## STXBP1 Syntaxin binding protein 1, Chlorocebus sabaeus

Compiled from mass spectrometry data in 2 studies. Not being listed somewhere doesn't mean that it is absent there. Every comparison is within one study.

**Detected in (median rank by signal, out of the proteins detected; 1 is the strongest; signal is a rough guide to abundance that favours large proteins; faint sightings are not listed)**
• Vero E6 cells (Chlorocebus sabaeus with Severe acute respiratory syndrome coronavirus 2) | rank 2600 of 4300 (1 study)
• Vero E6 cells | rank 2500 of 4000 (1 study)
• COS-7 cells | rank 4800 of 7900 (1 study)